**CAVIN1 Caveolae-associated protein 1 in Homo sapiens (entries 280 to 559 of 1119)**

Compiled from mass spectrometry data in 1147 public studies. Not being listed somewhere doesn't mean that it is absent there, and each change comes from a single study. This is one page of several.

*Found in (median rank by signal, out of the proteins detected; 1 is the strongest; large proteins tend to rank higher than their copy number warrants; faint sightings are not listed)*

* HFF cells infected with parasites (Toxoplasma gondii with Homo sapiens)	#420 of 4000 (1 study)
* BxPC-3 cells	#380 of 3300 (3 studies, 380 to 510)
* intrahepatic cholangiocarcinoma cell lines	#340 of 2700 (1 study)
* intervertebral disc	#250 of 1400 (1 study)
* tumor pericytes	#490 of 5600 (1 study)
* adrenal gland	#530 of 6300 (3 studies, 470 to 870)
* carotid artery	#230 of 1200 (2 studies, 190 to 270)
* PANC-1 and stellate cell co-culture	#320 of 2200 (1 study)
* VM-Cub-1 cells	#330 of 2400 (1 study)
* HCC38 cells	#210 of 960 (1 study)
* A375R cells	#510 of 5600 (1 study)
* OVCAR-8 cells	#530 of 6000 (3 studies, 430 to 1400)
* JSQ-3 cells	#390 of 3300 (1 study)
* MCF10A cells	#460 of 4500 (10 studies, middle half 330 to 610)
* dermal interstitial fluid	#250 of 1300 (1 study)
* pancreatic stellate cells	#360 of 2600 (2 studies, 120 to 590)
* umbilical artery	#160 of 500 (1 study)
* SiHa cells (Homo sapiens with Human papillomavirus type 16)	#440 of 3900 (1 study)
* NIH:OVCAR-3 cells	#490 of 4900 (1 study)
* meninges	#370 of 2800 (2 studies, 300 to 440)
* EGI-1 cells	#540 of 5800 (1 study)
* breast lobules	#210 of 900 (1 study)
* lung adenocarcinoma cells	#610 of 7100 (2 studies, 240 to 980)
* QH cells	#430 of 3500 (1 study)
* SW1710 cells	#360 of 2500 (1 study)
* renal proximal tubular epithelial cells	#630 of 7500 (1 study)
* A549 cells (Homo sapiens with Influenza A virus)	#610 of 7100 (4 studies, 460 to 770)
* thyroid	#320 of 1900 (3 studies, 270 to 450)
* urothelial cells (Homo sapiens with BK polyomavirus)	#640 of 7500 (1 study)
* adipose tissue mast cells	#400 of 3000 (1 study)
* intestine	#340 of 2200 (1 study)
* astrocytes	#460 of 4000 (3 studies, 230 to 950)
* LX-2 cells	#630 of 7300 (2 studies, 240 to 1000)
* DKFZ-BT40 cells	#560 of 5600 (1 study)
* nasal mucosa	#370 of 2400 (2 studies, 170 to 560)
* UM-UC-3 cells	#480 of 4100 (2 studies, 380 to 580)
* DAOY cells	#580 of 5900 (2 studies, 370 to 780)
* SaOS-2 cells	#630 of 7000 (1 study)
* SK-N-SH cells	#430 of 3300 (1 study)
* bile duct	#400 of 2800 (2 studies, 360 to 430)
* type 2 skeletal muscle fibers	#330 of 1900 (1 study)
* LN-18 cells	#360 of 2300 (1 study)
* skeletal muscle	#350 of 2100 (17 studies, middle half 330 to 440)
* glioblastoma cells	#550 of 5200 (4 studies, 260 to 1300)
* DKFZ-BT66 cells	#600 of 5700 (1 study)
* transplanted colon organoids	#540 of 4700 (1 study)
* SF188 cells	#420 of 2800 (1 study)
* arterial media	#200 of 670 (1 study)
* mammary epithelial and breast cancer cell lines	#530 of 4300 (1 study)
* pleura	#600 of 5500 (1 study)
* renal proximal tubular epithelial cells (Homo sapiens with BK polyomavirus)	#700 of 7500 (1 study)
* type 1 skeletal muscle fibers	#350 of 1900 (1 study)
* HCC827 cells	#550 of 4500 (2 studies, 390 to 700)
* amniotic fluid cells	#420 of 2700 (1 study)
* SK-N-SH cells (Homo sapiens with West Nile virus)	#460 of 3200 (1 study)
* 786-O cells	#360 of 1900 (2 studies, 320 to 410)
* SK-N-SH cells (Homo sapiens with Japanese encephalitis virus)	#480 of 3200 (1 study)
* head and neck squamous cell carcinoma tumor	#810 of 9200 (1 study)
* brain capillary	#170 of 390 (1 study)
* Caki-2 cells	#390 of 2100 (2 studies, 370 to 410)
* SU.86.86 cells	#770 of 7900 (1 study)
* gastric tumor stroma	#340 of 1500 (1 study)
* NCI-H838 cells	#490 of 3100 (1 study)
* iPSC-derived cardiomyocytes	#590 of 4600 (6 studies, 370 to 6600)
* chorionic villus	#230 of 680 (1 study)
* A549-hACE2 cells	#720 of 6700 (1 study)
* anterior lens capsule	#650 of 5500 (1 study)
* jaw bone	#120 of 190 (1 study)
* oral squamous cell carcinoma	#610 of 4600 (1 study)
* A549-hACE2 cells (Homo sapiens with Severe acute respiratory syndrome coronavirus 2)	#740 of 6700 (1 study)
* abdominal aorta	#220 of 600 (1 study)
* skeletal muscle fibers	#420 of 2200 (7 studies, 240 to 720)
* Caki-1 cells	#430 of 2200 (3 studies, 240 to 580)
* 143B cells	#610 of 4500 (1 study)
* epithelium overlying fibroblastic foci	#460 of 2500 (1 study)
* tonsil	#550 of 3600 (2 studies, 380 to 720)
* gastric cancer cell lines	#800 of 7500 (1 study)
* RH36 cells	#610 of 4300 (1 study)
* A431/CCKBR cells	#560 of 3500 (1 study)
* MFM223 and MDA-MB-231 cells	#800 of 6900 (1 study)
* right ventricle myocardium	#490 of 2600 (1 study)
* articular cartilage	#240 of 630 (3 studies, 180 to 320)
* Hs68 cells	#330 of 1200 (1 study)
* A375 cells	#730 of 5600 (14 studies, middle half 440 to 1000)
* SCC61 cells	#560 of 3300 (1 study)
* cartilage	#240 of 620 (1 study)
* sonicate fluid	#430 of 1900 (2 studies, 350 to 500)
* NCI-H23 cells	#730 of 5400 (2 studies, 650 to 800)
* A549-ACE2 cells	#740 of 5700 (3 studies, 720 to 2000)
* lens	#290 of 880 (2 studies, 290 to 300)
* lymph	#160 of 250 (1 study)
* SK-MEL-147 cells	#890 of 8000 (1 study)
* pancreatic stroma	#450 of 2000 (1 study)
* A549-ACE2 cells (Homo sapiens with Severe acute respiratory syndrome coronavirus 2)	#760 of 5700 (3 studies, 740 to 1900)
* pancreatic neuroendocrine neoplasm	#840 of 7000 (1 study)
* MIA PaCa-2 cells	#730 of 5200 (10 studies, middle half 550 to 1000)
* dental pulp	#300 of 870 (1 study)
* LPS141 cells	#830 of 6600 (1 study)
* CaOV3 cells	#730 of 5000 (1 study)
* U2OS cells	#720 of 4800 (20 studies, middle half 520 to 1100)
* A549-ACE2 cells (Homo sapiens with Severe acute respiratory syndrome-related coronavirus)	#780 of 5700 (1 study)
* MDA-MB-436 cells	#420 of 1600 (1 study)
* neuroblastoma cells	#300 of 800 (1 study)
* iPSC-derived myoblasts	#800 of 5700 (1 study)
* 3D bone model	#610 of 3300 (1 study)
* N/TERT keratinocytes	#730 of 4700 (1 study)
* BT12 cells	#520 of 2400 (1 study)
* ascending colon	#510 of 2300 (1 study)
* SK-MEL-28 cells	#900 of 7000 (2 studies, 740 to 1100)
* skull bone marrow	#710 of 4300 (1 study)
* endometrium	#680 of 4000 (1 study)
* RPE1 cells	#600 of 3000 (5 studies, 280 to 920)
* HK-2 cells (Homo sapiens with Severe acute respiratory syndrome coronavirus 2)	#730 of 4300 (1 study)
* SK-N-SH cells (Homo sapiens with Severe acute respiratory syndrome coronavirus 2)	#750 of 4600 (1 study)
* esophagus	#650 of 3400 (5 studies, 430 to 850)
* skin organoid epidermis	#940 of 7100 (1 study)
* RD cells	#980 of 7700 (2 studies, 810 to 1200)
* osteosarcoma cells	#940 of 7100 (1 study)
* A549 cells (Homo sapiens with Simian adenovirus Y25 with Severe acute respiratory syndrome coronavirus 2)	#890 of 6400 (1 study)
* NCH82 cells	#570 of 2600 (1 study)
* H4 cells	#810 of 5100 (1 study)
* Burkitt lymphoma tumor	#790 of 4900 (1 study)
* skin tumor	#930 of 6500 (1 study)
* ovarian carcinoma	#780 of 4400 (1 study)
* H1688 cells	#550 of 2200 (1 study)
* prefrontal cortex	#1100 of 8500 (1 study)
* breast tumor	#660 of 3100 (8 studies, middle half 440 to 1000)
* jejunal mucosa	#960 of 6400 (1 study)
* kidney	#670 of 3200 (7 studies, 160 to 1100)
* skull	#780 of 4200 (2 studies, 670 to 880)
* liver spheroids	#940 of 5900 (1 study)
* CHME3 cells	#750 of 3800 (1 study)
* surgical drain fluid	#500 of 1700 (1 study)
* glomeruli	#770 of 3800 (2 studies, 490 to 1100)
* 2102Ep cells	#710 of 3200 (1 study)
* H4 neuroglioma cells	#740 of 3500 (1 study)
* lentoid bodies	#1200 of 8700 (1 study)
* ovarian tumor	#1100 of 7300 (3 studies, 650 to 1300)
* colorectal tumor	#810 of 4000 (5 studies, 630 to 1300)
* exocrine pancreas	#980 of 5800 (2 studies, 930 to 1000)
* OVSAHO cells	#910 of 5000 (1 study)
* MDA-MB-231-LM2 cells	#980 of 5600 (1 study)
* HPDE cells	#680 of 2500 (1 study)
* EBC-1 cells	#950 of 5000 (2 studies, 820 to 1100)
* PSN1 cells	#1300 of 8900 (1 study)
* kidney cortex	#960 of 4600 (2 studies, 760 to 1200)
* decidua	#620 of 1900 (1 study)
* craniopharyngioma	#860 of 3600 (1 study)
* HT-1080 cells	#1000 of 5000 (5 studies, 520 to 1300)
* H226 cells	#810 of 3100 (1 study)
* perirhinal cortex	#1000 of 4900 (1 study)
* H441 cells	#1300 of 7600 (3 studies, 500 to 2300)
* H292 cells	#600 of 1700 (1 study)
* Ewing sarcoma cells	#1300 of 7300 (1 study)
* IGROV1 cells	#1100 of 5200 (1 study)
* HCT116 cells	#1100 of 5300 (33 studies, middle half 840 to 1400)
* C-28/I2 cells	#920 of 3800 (1 study)
* pancreatic tumor epithelium	#850 of 3200 (1 study)
* glomerulus	#650 of 1800 (4 studies, 510 to 1400)
* epiretinal membrane	#510 of 1200 (1 study)
* K562 cells	#1200 of 5900 (23 studies, middle half 840 to 1600)
* proximal colon	#600 of 1600 (1 study)
* HCC1937 cells	#980 of 4100 (1 study)
* Merkel cell carcinoma xenograft tumor (Homo sapiens with Mus musculus)	#1600 of 11000 (1 study)
* H1299 cells	#1300 of 7300 (3 studies, 1100 to 1900)
* skin mast cells	#850 of 2900 (1 study)
* exocrine pancreas parenchyma	#780 of 2500 (1 study)
* LN-229 cells	#710 of 2000 (2 studies, 310 to 1100)
* PL45 cells	#800 of 2500 (1 study)
* epidermis	#780 of 2300 (3 studies, 490 to 1200)
* low-grade serous ovarian cancer cells	#950 of 3400 (1 study)
* SUIT-2 cells	#790 of 2300 (2 studies, 620 to 960)
* intervertebral disc (Homo sapiens with Mycobacterium tuberculosis)	#620 of 1400 (1 study)
* pancreatic islets	#1100 of 4700 (3 studies, 730 to 2100)
* liver metastasis	#1400 of 7000 (1 study)
* cervical squamous cell carcinoma cells	#1300 of 6300 (1 study)
* liver	#1200 of 4700 (19 studies, middle half 1000 to 1400)
* distal colon	#680 of 1600 (1 study)
* MelJuSo cells	#1200 of 5000 (2 studies, 330 to 2100)
* RD cells (Homo sapiens with Enterovirus A71)	#880 of 2600 (1 study)
* kidney tubulointerstitium	#1400 of 6800 (1 study)
* metastatic tumor	#820 of 2100 (1 study)
* HPAC cells	#850 of 2200 (2 studies, 580 to 1100)
* cultured cancer cells	#1700 of 8300 (1 study)
* tumor interstitial fluid	#870 of 2200 (1 study)
* HEL92.1.7 cells	#1400 of 5800 (1 study)
* epidermis of skin equivalent	#1100 of 3700 (1 study)
* mural thrombus	#780 of 1700 (1 study)
* pancreatic ductal adenocarcinoma cells	#720 of 1400 (1 study)
* organotypic epidermis	#1600 of 6700 (1 study)
* iPSC-derived cardioids	#1300 of 4600 (1 study)
* colon cancer cells	#1600 of 6100 (1 study)
* entorhinal cortex	#1400 of 4800 (1 study)
* H460 cells	#1400 of 4800 (2 studies, 680 to 2100)
* SW620 cells	#1600 of 6500 (5 studies, 1000 to 2700)
* honeycomb cyst airway	#1200 of 3500 (1 study)
* Huh7 xenograft tumor (Homo sapiens with Mus musculus)	#1300 of 4400 (1 study)
* colon goblet cells	#1700 of 6800 (1 study)
* esophageal epithelium	#1000 of 2500 (1 study)
* pancreatic cancer cells	#1700 of 7000 (2 studies, 1400 to 2100)
* urothelial tumor cells	#1300 of 3700 (1 study)
* terminal ileum	#820 of 1500 (1 study)
* BT-20 cells	#1700 of 6000 (2 studies, 1500 to 1800)
* pancreatic cancer cell lines	#1300 of 3500 (1 study)
* BPH1 cells	#860 of 1600 (1 study)
* vertebra	#1600 of 5700 (1 study)
* Hep3B2.1-7 cells	#1800 of 6600 (1 study)
* NCI-H1568 cells	#1900 of 7200 (1 study)
* SUIT-2.028 cells	#940 of 1700 (1 study)
* SW480 cells	#1900 of 7400 (6 studies, 1100 to 2600)
* pancreas	#1400 of 3600 (6 studies, 380 to 2500)
* HK-2 cells	#1600 of 4600 (2 studies, 110 to 3000)
* NT2 cells	#1800 of 6100 (2 studies, 1100 to 2400)
* ReN-derived astrocytes	#1100 of 2300 (1 study)
* middle temporal gyrus	#1300 of 3200 (1 study)
* colorectal adenoma	#1700 of 5200 (2 studies, 1400 to 2000)
* QBI-293 cells	#1900 of 7000 (1 study)
* sensorimotor cortex	#1300 of 3200 (1 study)
* glioblastoma tumor	#1300 of 3100 (1 study)
* giant cell tumor of bone cells	#2000 of 7000 (1 study)
* retinal pigment epithelium	#2000 of 7100 (1 study)
* Ewing sarcoma xenograft tumors (Homo sapiens with Mus musculus)	#1800 of 5600 (1 study)
* dorsolateral prefrontal cortex	#1300 of 2800 (1 study)
* CA1 region of hippocampus	#1700 of 5300 (1 study)
* cardiac organoids	#1700 of 5200 (2 studies, 1700 to 1800)
* high-grade glioma	#1600 of 4600 (1 study)
* HEK293A cells	#1600 of 4400 (1 study)
* premotor cortex	#1400 of 3700 (1 study)
* neural progenitor cells	#1100 of 2200 (1 study)
* oral squamous cell carcinoma tissue	#990 of 1700 (1 study)
* MEG-01 cells	#2100 of 7300 (2 studies, 1100 to 3100)
* urothelial tumoroids	#1500 of 3800 (1 study)
* retina	#1600 of 4100 (2 studies, 1200 to 2000)
* WM239A cells	#2100 of 7200 (1 study)
* small airway	#1300 of 2600 (1 study)
* Huh7 cells	#2100 of 7200 (9 studies, middle half 990 to 2600)
* MDA-MB-468 cells	#2000 of 6200 (4 studies, 1700 to 3000)
* NCI-H292 cells	#1100 of 2000 (1 study)
* Flp-In T-REx 293 cells	#2400 of 8300 (1 study)
* drain fluid	#1000 of 1500 (1 study)
* bronchoalveolar lavage fluid	#1800 of 4600 (1 study)
* ovarian clear cell carcinoma cells	#2100 of 6100 (1 study)
* hippocampus	#1700 of 4200 (3 studies, 1200 to 2100)
* 451Lu cells	#1700 of 4000 (1 study)
* pheochromocytoma cells	#1600 of 3600 (1 study)
* naive pluripotent stem cells	#1800 of 4300 (1 study)
* Patu-T cells	#1400 of 2800 (1 study)
* temporal cortex	#1900 of 4800 (2 studies, 1400 to 2300)
* pluripotent stem cells	#2100 of 5600 (1 study)
* nasal epithelium ALI culture	#1800 of 4300 (1 study)
* brainstem	#1700 of 4000 (1 study)
* olfactory bulb	#1500 of 3000 (2 studies, 1300 to 1700)
* H1944 cells	#1400 of 2700 (1 study)
* pelvis bone marrow	#2100 of 5500 (1 study)
* motor cortex	#1500 of 3000 (1 study)
* WM-266-4 cells	#1400 of 2500 (1 study)
* occipital cortex	#1700 of 3800 (1 study)
* pancreatic duct-like organoids	#1700 of 3900 (1 study)
* brain	#2000 of 5100 (3 studies, 1000 to 2900)
* DLD-1 cells	#2300 of 6600 (5 studies, 1700 to 4000)
* teratoma	#1700 of 3400 (1 study)
* nasal epithelium ALI culture (Homo sapiens with Severe acute respiratory syndrome coronavirus 2)	#1900 of 4300 (1 study)
* choroid plexus organoids	#2300 of 6300 (1 study)
* OE33 cells	#1900 of 4600 (2 studies)
* AsPC-1 cells	#1400 of 2500 (1 study)
* granulosa cells	#2000 of 4600 (3 studies, 1900 to 2000)
* patient-derived glioblastoma cells	#1800 of 4100 (1 study)
* cancer cell lines	#2400 of 6900 (2 studies, 790 to 4100)
* BT-474 cells	#2100 of 5200 (2 studies, 1100 to 3100)
* pelvis	#2200 of 5400 (1 study)
* LM3 cells	#2200 of 5300 (1 study)
* SET-2 cells	#2300 of 5900 (1 study)
* Ishikawa cells	#1900 of 3900 (1 study)
* medulloblastoma	#2600 of 7700 (2 studies, 2500 to 2700)
* ABC-1 cells	#1700 of 3300 (1 study)
* iPSC-derived macrophages	#2900 of 9100 (1 study)
* medulloblastoma tumor	#2800 of 8300 (1 study)
* rectal cancer	#2000 of 4000 (1 study)
* trophoblast stem cells	#2200 of 5200 (2 studies, 1600 to 2900)
* cerebral cortex	#2400 of 5500 (4 studies, 1200 to 2700)